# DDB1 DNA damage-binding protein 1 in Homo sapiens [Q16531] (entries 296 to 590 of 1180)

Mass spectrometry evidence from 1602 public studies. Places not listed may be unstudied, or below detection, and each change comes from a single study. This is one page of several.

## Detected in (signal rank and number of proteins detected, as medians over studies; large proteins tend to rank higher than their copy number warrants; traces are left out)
- KARPAS-45 cells — #340 of 3400 (1 study)
- hESC-derived organoids — #490 of 7200 (1 study)
- kidney tubulointerstitium — #480 of 6800 (1 study)
- NCI-H660 cells — #570 of 9500 (1 study)
- prostate cancer organoids — #490 of 7100 (1 study)
- MDA-MB-231 cells — #380 of 4100 (40 studies, middle half 200 to 650)
- iPSC-derived podocytes — #340 of 3400 (1 study)
- OCI cells — #320 of 2900 (1 study)
- honeycomb cyst airway — #350 of 3500 (1 study)
- OVCAR-3 cells — #560 of 8700 (2 studies, 470 to 640)
- OCI-AML3 cells — #400 of 4300 (3 studies, 370 to 570)
- SGBS preadipocytes — #310 of 2600 (1 study)
- K562 cells — #460 of 5900 (23 studies, middle half 300 to 810)
- valve interstitial cells — #530 of 7600 (1 study)
- differentiated neurons — #340 of 3200 (1 study)
- bone marrow stromal stem cells — #370 of 3700 (1 study)
- fibroblasts — #460 of 5700 (6 studies, 150 to 660)
- H292 cells — #250 of 1700 (1 study)
- LNCaP-abl cells — #260 of 1900 (1 study)
- RD cells — #540 of 7700 (2 studies, 350 to 720)
- PL-21 cells — #460 of 5700 (1 study)
- OV81.2 cells — #520 of 7200 (1 study)
- RT-112 cells — #310 of 2600 (2 studies, 90 to 530)
- neuroblastoma cells — #240 of 1600 (3 studies, 110 to 720)
- stem cell-derived cardiomyocyte aggregates — #390 of 4000 (1 study)
- skeletal muscle organoids — #190 of 920 (1 study)
- AsPC-1 cells — #390 of 4000 (3 studies, 300 to 400)
- ovarian tumor — #530 of 7300 (3 studies, 400 to 800)
- H226 cells — #350 of 3100 (1 study)
- dental pulp stem cells — #410 of 4400 (1 study)
- premotor cortex — #380 of 3700 (1 study)
- IGROV1 cells — #450 of 5200 (1 study)
- tumor pericytes — #470 of 5600 (1 study)
- small airway — #320 of 2600 (1 study)
- neural progenitor cells — #470 of 5700 (5 studies, 140 to 790)
- BPH1 cells — #250 of 1600 (1 study)
- 22Rv1 cells — #450 of 5100 (9 studies, middle half 330 to 880)
- iris — #330 of 2800 (1 study)
- H4 cells — #450 of 5100 (1 study)
- low-density neutrophils — #360 of 3200 (1 study)
- ARPE-19 cells — #520 of 6600 (2 studies, 250 to 780)
- Huh7 cells — #520 of 6500 (14 studies, middle half 270 to 710)
- craniopharyngioma — #380 of 3600 (1 study)
- Huh1 cells — #490 of 5900 (2 studies, 180 to 800)
- myospheres — #320 of 2500 (1 study)
- umbilical cord blood — #300 of 2200 (1 study)
- ACHN cells — #380 of 3400 (1 study)
- breast cell lines — #310 of 2300 (1 study)
- prostate cancer cells — #440 of 4500 (4 studies, 360 to 800)
- kidney cortex — #360 of 3100 (3 studies, 300 to 910)
- T cells — #400 of 3700 (7 studies, 260 to 900)
- iPSC-derived myoblasts — #490 of 5700 (1 study)
- A431/CCKBR cells — #390 of 3500 (1 study)
- iPSC-derived cortical neurons — #480 of 5500 (2 studies, 160 to 810)
- 2102Ep cells — #370 of 3200 (1 study)
- ECRF24 cells — #380 of 3300 (1 study)
- glioma stem cells — #550 of 7000 (3 studies, 490 to 560)
- LPS141 cells — #540 of 6600 (1 study)
- double-positive cells — #500 of 5800 (1 study)
- imBMEP-A cells — #390 of 3500 (1 study)
- THP-1 macrophages — #420 of 4000 (10 studies, middle half 360 to 640)
- nasal epithelium ALI culture — #440 of 4300 (1 study)
- Huh7 cells (Homo sapiens with Severe acute respiratory syndrome coronavirus 2) — #510 of 5900 (2 studies, 170 to 850)
- NCI-H1975 cells — #490 of 5500 (2 studies, 350 to 640)
- Caco-2 cells — #450 of 4500 (7 studies, 190 to 1000)
- CaOV3 cells — #480 of 5000 (1 study)
- Panc 10.05 cells — #500 of 5500 (1 study)
- SK-MEL-147 cells — #600 of 8000 (1 study)
- pancreatic cancer cells — #530 of 6300 (3 studies, 150 to 810)
- red blood cells — #190 of 800 (4 studies, 110 to 300)
- HepG2 cells — #520 of 5800 (21 studies, middle half 310 to 690)
- VCaP cells — #540 of 6300 (2 studies, 290 to 790)
- A375 cells — #510 of 5600 (16 studies, middle half 310 to 700)
- pancreatic stroma — #310 of 2000 (1 study)
- PLB-985 cells — #530 of 5900 (1 study)
- RPTEC/TERT1 cells — #400 of 3300 (2 studies, 360 to 440)
- HUVEC — #540 of 6000 (7 studies, 290 to 800)
- cultured breast cell line — #580 of 6900 (1 study)
- endothelial cells — #360 of 2700 (2 studies, 140 to 580)
- SK-OV-3 cells — #460 of 4400 (4 studies, 390 to 1800)
- U937 cells — #510 of 5400 (6 studies, 97 to 1100)
- A1847 cells — #470 of 4400 (1 study)
- THP-1 cells — #470 of 4400 (20 studies, middle half 310 to 710)
- LX-2 cells — #600 of 7300 (2 studies, 400 to 800)
- HD-MB03 cells — #470 of 4300 (2 studies, 430 to 500)
- skin tumor — #580 of 6500 (1 study)
- induced neurons — #550 of 5900 (5 studies, 330 to 670)
- Ishikawa cells — #530 of 5400 (2 studies, 260 to 790)
- podocytes — #370 of 2700 (2 studies, 280 to 460)
- CD4+ T cells — #520 of 5200 (4 studies, 320 to 690)
- regulatory T cells — #400 of 3100 (1 study)
- naive pluripotent stem cells — #480 of 4300 (1 study)
- patient-derived tumoroids — #590 of 6600 (1 study)
- NIH:OVCAR-3 cells — #510 of 4900 (1 study)
- 451Lu cells — #460 of 4000 (1 study)
- T-ALL cells — #510 of 4800 (2 studies, 450 to 560)
- bone marrow leukemic blasts — #340 of 2200 (1 study)
- neurons — #560 of 5800 (1 study)
- nasal epithelium ALI culture (Homo sapiens with Severe acute respiratory syndrome coronavirus 2) — #480 of 4300 (1 study)
- left atrium — #540 of 5300 (1 study)
- HT-29 cells — #630 of 7100 (6 studies, 260 to 2500)
- Kasumi-1 cells — #500 of 4500 (3 studies, 180 to 530)
- MEG-01 cells — #640 of 7300 (2 studies, 620 to 650)
- MRC-5 cells — #510 of 4700 (2 studies, 420 to 610)
- adipocytes — #460 of 3700 (2 studies, 140 to 780)
- gingival fibroblasts (Homo sapiens with Human alphaherpesvirus 1) — #540 of 5200 (1 study)
- EA.hy926 cells — #670 of 7900 (2 studies, 420 to 920)
- BLM cells — #660 of 7700 (1 study)
- NCI-H23 cells — #560 of 5400 (2 studies, 520 to 590)
- pancreas — #510 of 4500 (5 studies, 350 to 630)
- JHOC-5 cells — #630 of 6900 (2 studies, 540 to 720)
- hematopoietic stem cells — #450 of 3500 (1 study)
- ES-2 cells — #530 of 4800 (1 study)
- BT-20 cells — #600 of 6000 (2 studies, 360 to 830)
- pluripotent stem cells — #580 of 5600 (1 study)
- skin fibroblasts — #480 of 3900 (10 studies, middle half 370 to 1100)
- induced regulatory T cells — #450 of 3500 (1 study)
- NB4 cells — #540 of 4900 (2 studies, 460 to 620)
- chronic lymphocytic leukemia cells — #480 of 3800 (3 studies, 340 to 490)
- Hs 766T cells — #380 of 2400 (2 studies, 360 to 400)
- activated CD4+ T cells — #460 of 3400 (1 study)
- RPE1 cells — #430 of 3000 (5 studies, 280 to 960)
- MelJuSo cells — #560 of 5000 (2 studies, 320 to 800)
- MM.1S cells — #600 of 5600 (8 studies, middle half 440 to 970)
- MFM223 and MDA-MB-231 cells — #660 of 6900 (1 study)
- A2780 cells — #620 of 6100 (4 studies, 450 to 1000)
- naive B cells — #460 of 3300 (2 studies, 380 to 540)
- foreskin fibroblasts — #440 of 3000 (3 studies, 370 to 780)
- pluripotent stem cell-derived neurons — #510 of 4100 (1 study)
- HT-1080 cells — #570 of 5000 (5 studies, 250 to 1100)
- conventional CD4+ T cells — #440 of 3000 (1 study)
- iPSC-derived astrocytes — #670 of 6800 (4 studies, 340 to 1500)
- upper respiratory tract swabs (Homo sapiens with Severe acute respiratory syndrome coronavirus 2) — #280 of 1200 (1 study)
- MV4-11 cells — #640 of 6300 (6 studies, 440 to 820)
- metastatic tumor — #370 of 2100 (1 study)
- Caki-2 cells — #470 of 3300 (1 study)
- DLD-1 cells — #510 of 3800 (9 studies, middle half 280 to 600)
- SUP-T1 cells — #430 of 2700 (2 studies, 200 to 660)
- glioblastoma stem cells — #440 of 2900 (2 studies, 420 to 470)
- CD8+ T cell clones — #440 of 2800 (1 study)
- ChiPS4 cells — #510 of 3900 (1 study)
- HaCaT cells — #400 of 2300 (10 studies, middle half 360 to 610)
- Ramos cells — #550 of 4500 (5 studies, 390 to 1300)
- Expi293F cells — #480 of 3400 (1 study)
- hippocampal graft (Homo sapiens with Mus musculus) — #730 of 7600 (1 study)
- RMG-1 cells — #420 of 2500 (1 study)
- MDA-MB-415 cells — #530 of 4000 (1 study)
- HPAF-II cells — #430 of 2700 (3 studies, 300 to 480)
- ERα-CALUX cells — #570 of 4700 (1 study)
- OVSAHO cells — #590 of 5000 (1 study)
- PL45 cells — #420 of 2500 (1 study)
- aortic endothelial cells — #660 of 6100 (2 studies, 430 to 890)
- HEK293A cells — #560 of 4400 (1 study)
- T24 cells — #560 of 4400 (4 studies, 150 to 960)
- iPSC-derived microglia — #680 of 6500 (3 studies, 270 to 1000)
- mesenchymal stem cells — #590 of 4800 (4 studies, 440 to 1200)
- trophectoderm-like cells — #790 of 8600 (1 study)
- brainstem organoids — #460 of 3000 (1 study)
- SK-MEL-28 cells — #710 of 7000 (2 studies, 550 to 870)
- iPSC-derived cardiomyocytes — #580 of 4600 (8 studies, middle half 430 to 1100)
- MNT-1 cells — #640 of 5800 (2 studies, 640 to 650)
- SNU-387 cells — #680 of 6300 (2 studies, 250 to 1100)
- proximal tubular epithelial cells — #680 of 6400 (1 study)
- dermal lymphatic endothelial cells — #580 of 4600 (1 study)
- 2-cell embryo — #660 of 6100 (1 study)
- DU145 cells — #670 of 6200 (2 studies, 610 to 740)
- cortical plate — #440 of 2600 (1 study)
- HPAC cells — #420 of 2400 (3 studies, 360 to 640)
- skeletal muscle myotubes — #500 of 3400 (2 studies, 270 to 740)
- pancreatic tumor epithelium — #490 of 3200 (1 study)
- bone marrow plasma cells — #610 of 4900 (2 studies, 270 to 950)
- A431 cells — #680 of 6200 (4 studies, 270 to 850)
- cerebral cortex — #590 of 4600 (6 studies, 530 to 1200)
- transplanted colon organoids — #600 of 4700 (1 study)
- jejunal enteroids — #720 of 6700 (1 study)
- IMR-90 cells — #760 of 7500 (1 study)
- ovarian carcinoma — #580 of 4400 (1 study)
- KMS-34 cells — #600 of 4700 (1 study)
- MOLM-13 cells — #610 of 4800 (4 studies, 410 to 730)
- meningioma — #410 of 2100 (1 study)
- HMC3 cells — #790 of 8100 (2 studies, 540 to 1000)
- OMM2.5 cells — #510 of 3400 (1 study)
- adrenal medulla — #440 of 2400 (1 study)
- granulosa cells — #560 of 4000 (4 studies, 350 to 1100)
- mobilized peripheral blood CD34+ cells — #810 of 8300 (1 study)
- Capan-2 cells — #440 of 2400 (3 studies, 320 to 470)
- CA1 region of hippocampus — #650 of 5300 (1 study)
- CHP-212 cells — #390 of 1900 (1 study)
- Caki-1 cells — #420 of 2200 (3 studies, 280 to 620)
- iPSC-derived dopaminergic neurons — #840 of 8800 (1 study)
- AC16 cells — #720 of 6500 (2 studies, 670 to 770)
- SK-MEL-239 cells — #620 of 4700 (1 study)
- neuroepithelial stem cells — #510 of 3200 (1 study)
- tumor — #720 of 6200 (1 study)
- KM12 cells — #680 of 5500 (2 studies, 270 to 1100)
- intestinal epithelial cell monolayers — #680 of 5500 (1 study)
- RCC4 cells — #730 of 6300 (1 study)
- DAOY cells — #700 of 5900 (2 studies, 620 to 790)
- colon cancer cells — #720 of 6100 (1 study)
- luminal progenitor cells — #710 of 5800 (1 study)
- LNCaP cells — #650 of 5000 (8 studies, middle half 410 to 740)
- right atrium — #670 of 5200 (2 studies, 590 to 760)
- NCI-H838 cells — #520 of 3100 (1 study)
- cardiac endothelial cells — #860 of 8400 (1 study)
- myoblasts — #490 of 2700 (2 studies, 430 to 540)
- thyroid — #410 of 1900 (3 studies, 230 to 1200)
- NCI-H2030 cells — #710 of 5600 (2 studies, 550 to 870)
- A375R cells — #710 of 5600 (1 study)
- coronary artery endothelial cells — #590 of 3900 (4 studies, 190 to 780)
- A549 cells (Homo sapiens with Severe acute respiratory syndrome coronavirus 2) — #610 of 4100 (4 studies, 360 to 900)
- ReN-derived astrocytes — #460 of 2300 (1 study)
- CD3+ T cells — #530 of 3100 (1 study)
- HCC1937 cells — #610 of 4100 (1 study)
- lymph node — #430 of 2000 (1 study)
- iPSC-derived cardiomyocyte differentiation culture — #630 of 4400 (1 study)
- dermal fibroblasts — #700 of 5300 (10 studies, middle half 580 to 790)
- SK-MEL-2 cells — #780 of 6600 (1 study)
- SUIT-2 cells — #460 of 2300 (2 studies, 440 to 480)
- NP/inner annulus fibrosus — #300 of 990 (1 study)
- pancreatic tumor — #690 of 5100 (4 studies, 510 to 780)
- brain endothelial cells — #890 of 8500 (1 study)
- epithelial cells — #520 of 2900 (1 study)
- paraganglioma — #570 of 3500 (1 study)
- AML cells — #740 of 5800 (4 studies, 150 to 1400)
- pelvis — #720 of 5400 (1 study)
- RD cells (Homo sapiens with Enterovirus A71) — #500 of 2600 (1 study)
- prefrontal cortex — #390 of 1600 (3 studies, 370 to 840)
- dentate gyrus — #680 of 4900 (1 study)
- iPSC-derived neurons — #800 of 6800 (6 studies, 380 to 1100)
- Flp-In T-REx 293 cells — #890 of 8300 (1 study)
- cerebellum — #600 of 3700 (5 studies, 440 to 1300)
- trophoblast stem cells — #710 of 5200 (2 studies, 610 to 800)
- pancreatic stellate cells — #500 of 2600 (2 studies, 360 to 640)
- NUGC cells — #470 of 2200 (1 study)
- KM12C cells — #810 of 6800 (1 study)
- LS174T cells — #680 of 4700 (2 studies, 260 to 1100)
- iPSC-derived endothelial cells — #810 of 6700 (1 study)
- NCH82 cells — #500 of 2600 (1 study)
- OE33 cells — #670 of 4600 (2 studies, 330 to 1000)
- PEO1 cells — #790 of 6300 (1 study)
- KM12SM cells — #810 of 6700 (1 study)
- entorhinal cortex — #690 of 4800 (1 study)
- pancreatic islets — #680 of 4700 (3 studies, 350 to 870)
- B-ALL cells — #430 of 1800 (1 study)
- lung adenocarcinoma cells — #750 of 5600 (3 studies, 260 to 1200)
- myoblasts (Homo sapiens with Zika virus) — #570 of 3300 (1 study)
- nucleus pulposus — #290 of 830 (1 study)
- lung tumor — #690 of 4700 (5 studies, 230 to 880)
- pancreatic ductal adenocarcinoma xenograft (Homo sapiens with Mus musculus) — #530 of 2800 (1 study)
- H441 cells — #880 of 7600 (3 studies, 870 to 1400)
- Panc-1 cells — #740 of 5300 (9 studies, middle half 520 to 850)
- lung endothelial cells — #930 of 8500 (1 study)
- liver spheroids — #780 of 5900 (1 study)
- hepatocytes — #600 of 3500 (7 studies, 490 to 1200)
- SK-BR-3 cells — #760 of 5600 (3 studies, 170 to 1600)
- NT2 cells — #800 of 6100 (2 studies, 480 to 1100)
- limbal epithelial stem cells — #650 of 4100 (1 study)
- hCMEC/D3 cells — #760 of 5500 (2 studies, 690 to 820)
- HCC38 cells — #320 of 960 (1 study)
- kidney endothelial cells — #940 of 8500 (1 study)
- colorectal cancer organoids — #700 of 4600 (4 studies, 83 to 1200)
- substantia nigra — #730 of 5000 (2 studies, 620 to 840)
- brown adipocytes — #570 of 3100 (1 study)
- endothelial colony forming cells — #940 of 8300 (1 study)
- stem cell-derived islets — #710 of 4700 (1 study)
- liver — #700 of 4700 (21 studies, middle half 570 to 1000)
- monocytes (Homo sapiens with Zika virus) — #550 of 2800 (1 study)
- IMR-32 cells — #580 of 3200 (1 study)
- endometrium — #650 of 4000 (1 study)
- LGG275 astrocytoma cells — #760 of 5300 (1 study)
- leukemic stem/progenitor cells — #920 of 7800 (1 study)
- MKN cells — #490 of 2200 (1 study)
- germinal vesicle oocytes — #810 of 6000 (1 study)
- breast tumor — #630 of 3700 (8 studies, middle half 470 to 1000)
- MO3.13 cells — #450 of 1800 (4 studies, 250 to 650)
- colon organoids — #610 of 3300 (3 studies, 190 to 700)
- left ventricle — #750 of 5000 (5 studies, 480 to 1500)
- MCF10A cells — #710 of 4500 (10 studies, middle half 370 to 880)
- EBC-1 cells — #750 of 5000 (2 studies, 470 to 1000)
- dermis — #530 of 2500 (2 studies, 170 to 890)
- colon mucosa — #650 of 3700 (4 studies, 490 to 890)
- glioblastoma — #640 of 3600 (7 studies, 91 to 940)
- MUTZ-3 cells — #690 of 4200 (1 study)
- organotypic epidermis — #880 of 6700 (1 study)
- left atrial appendage — #500 of 2200 (1 study)
- macrophages — #650 of 3600 (2 studies, 550 to 740)
- white matter — #600 of 3100 (4 studies, 410 to 1100)
- CFPAC-1 cells — #500 of 2200 (2 studies, 480 to 520)
- patient-derived glioblastoma cells — #690 of 4100 (1 study)
- HPDE cells — #550 of 2500 (1 study)
- SUIT-2.028 cells — #460 of 1700 (1 study)
- thoracic aorta — #900 of 6800 (1 study)
- OV231 cells — #930 of 7200 (1 study)
- retina — #700 of 4100 (2 studies, 260 to 1100)
- HFF-1 cells — #760 of 4700 (4 studies, 340 to 850)